== Tubulin beta chain (TUBB4B) in Gallus gallus ==

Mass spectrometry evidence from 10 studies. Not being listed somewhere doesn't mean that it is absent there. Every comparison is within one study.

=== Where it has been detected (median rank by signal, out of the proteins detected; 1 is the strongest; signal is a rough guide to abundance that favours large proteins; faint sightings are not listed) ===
  chondrogenic micromass culture; rank 2 of 5900 (1 study)
  DT40 cells; rank 4 of 4100 (1 study)
  liver; rank 160 of 3300 (2 studies, 67 to 260)
  embryonic fibroblasts; rank 210 of 2300 (1 study)
  breast muscle; rank 140 of 840 (2 studies, 95 to 180)
  bursa of Fabricius (Gallus gallus with Reticuloendotheliosis virus); rank 460 of 5600 (1 study)
  skeletal muscle; rank 230 of 1000 (1 study)
  blood plasma; rank 380 of 660 (1 study)

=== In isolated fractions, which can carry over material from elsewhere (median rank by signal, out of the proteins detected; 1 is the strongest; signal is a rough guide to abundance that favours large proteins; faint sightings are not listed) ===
  DT40 cells, chromatin; rank 40 of 4200 (1 study)
  pectoralis major muscle, sarcoplasmic reticulum; rank 39 of 1700 (1 study)

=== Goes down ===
  day 15 vs day 1 of chondrogenic culture [chondrogenic micromass cultures from chicken embryonic limb bud chondroprogenitor cells]: 6.7-fold (n=3)
  day 6 vs day 1 of chondrogenic culture [chondrogenic micromass cultures from chicken embryonic limb bud chondroprogenitor cells]: 7.5-fold (n=3)